## F-actin-capping protein subunit beta (CAPZB) in Sus scrofa

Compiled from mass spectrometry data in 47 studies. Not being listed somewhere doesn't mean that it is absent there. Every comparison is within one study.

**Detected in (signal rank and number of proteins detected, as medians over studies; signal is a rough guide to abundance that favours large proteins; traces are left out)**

• peripheral blood mononuclear cells — no. 66 of 2800 (1 study)
• sperm — no. 57 of 1700 (1 study)
• fermented sausage (Sus scrofa with Lactococcus lactis) — no. 70 of 1900 (1 study)
• sperm — no. 76 of 1500 (2 studies, 69 to 83)
• lung — no. 170 of 4200 (2 studies, 110 to 220)
• endometrium — no. 200 of 5100 (1 study)
• longissimus dorsi muscle — no. 210 of 5100 (1 study)
• skeletal muscle — no. 140 of 2100 (3 studies, 120 to 180)
• airway leukocytes — no. 160 of 2400 (1 study)
• pancreatic ductal organoids — no. 310 of 8300 (1 study)
• glomerulus — no. 140 of 1400 (1 study)
• lung lower lobe — no. 230 of 3200 (1 study)
• lung upper lobe — no. 220 of 2900 (1 study)
• triceps brachii muscle — no. 130 of 950 (1 study)
• biceps femoris muscle — no. 130 of 910 (1 study)
• lung — no. 310 of 4600 (1 study)
• pituitary gland — no. 420 of 6400 (1 study)
• caudate nucleus — no. 390 of 5100 (1 study)
• IPEC-J2 cells — no. 270 of 2000 (1 study)
• jejunum — no. 220 of 1300 (1 study)
• anterior pituitary cells — no. 480 of 6400 (1 study)
• cerebral cortex — no. 420 of 4600 (1 study)
• right ventricle — no. 450 of 5000 (1 study)
• kidney — no. 370 of 3300 (1 study)
• jejunum (Sus scrofa domesticus with Porcine epidemic diarrhea virus) — no. 240 of 1300 (1 study)
• IPEC-J2 cells (Sus scrofa with Salmonella enterica) — no. 310 of 2100 (1 study)
• pancreas — no. 580 of 6500 (2 studies, 530 to 630)
• adenohypophysis — no. 370 of 2600 (1 study)
• left ventricle — no. 610 of 5000 (1 study)
• right atrium — no. 620 of 5200 (1 study)
• granulosa cells — no. 560 of 3700 (2 studies, 400 to 720)
• artery — no. 430 of 2100 (1 study)
• skeletal muscle — no. 270 of 780 (1 study)
• liver — no. 610 of 3700 (2 studies, 560 to 660)
• left atrium — no. 760 of 5200 (1 study)
• jejunum — no. 670 of 3500 (1 study)
• heart — no. 470 of 1600 (2 studies, 300 to 640)
• proximal colon — no. 700 of 3500 (1 study)
• small intestine submucosa — no. 450 of 1300 (1 study)
• heart left ventricle — no. 620 of 2400 (2 studies, 320 to 930)
• muscle satellite cells — no. 680 of 2700 (1 study)
• distal colon — no. 750 of 3200 (1 study)
• articular cartilage — no. 330 of 520 (1 study)
• heart — no. 550 of 1400 (1 study)
• breast — no. 720 of 2200 (1 study)
• vocal fold — no. 630 of 1600 (1 study)
• cecum — no. 960 of 3500 (1 study)
• blood plasma — no. 550 of 1000 (1 study)
• ileum — no. 1100 of 3300 (1 study)
• liver — no. 760 of 1500 (1 study)
• stomach fundus — no. 1000 of 2400 (1 study)
• duodenum — no. 1200 of 3500 (1 study)
• stomach pylorus — no. 1200 of 3000 (1 study)
• oocytes — no. 1200 of 1700 (1 study)

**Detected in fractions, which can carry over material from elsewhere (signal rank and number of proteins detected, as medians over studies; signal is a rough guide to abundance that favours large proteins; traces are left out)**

• seminal plasma, extracellular vesicles — no. 290 of 1700 (3 studies, 140 to 390)
• small intestine, decellularized extracellular matrix — no. 200 of 730 (1 study)
• kidney, cytosol — no. 400 of 1600 (1 study)
• gastric parietal cells, tubulovesicles — no. 550 of 2400 (1 study)
• artery, decellularized extracellular matrix — no. 560 of 2400 (1 study)
• gastric parietal cells, stimulation-associated vesicles — no. 640 of 2400 (1 study)

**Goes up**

• 6 months vs 0 months old, large-body Lijiang pigs — longissimus dorsi muscle of large-body Lijiang pigs — 4.4× (n=3)
• 6 months vs 0 months old, small-body Lijiang pigs — longissimus dorsi muscle of small-body Lijiang pigs — 3.7× (n=3)

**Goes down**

• Duchenne muscular dystrophy model (DMD exon 52 deletion) vs wild type — skeletal muscle (tibialis cranialis) of 3.5-month-old pigs — 2.1× (n=3)